## dinD, DNA damage-inducible protein D, Escherichia coli

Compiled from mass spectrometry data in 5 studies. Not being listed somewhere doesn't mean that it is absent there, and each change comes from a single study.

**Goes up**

• Escherichia coli BW25113 cultures carrying the pMW118 vector; ssrA deletion vs wild type, both with pMW118 vector: quantified only in ΔssrA (n=3)
• uropathogenic Escherichia coli CFT073 cells grown in MOPS glucose minimal medium; fur ryhB double deletion vs wild type, aerobic growth: 6.3x (n=3)
• Escherichia coli ATCC 25922 cells grown in LB to early stationary phase; corramycin (0.125x MIC) vs DMSO: 3.4x (n=4)

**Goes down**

• Escherichia coli ATCC 25922 grown to early stationary phase in Mueller-Hinton broth; nitroxoline-resistant mutant M10 vs wild type: 2.9x (n=4)
• Escherichia coli ATCC 25922 cultures in LB medium; recA deletion vs wild type, both treated with ciprofloxacin: quantified only in wild type (n=6)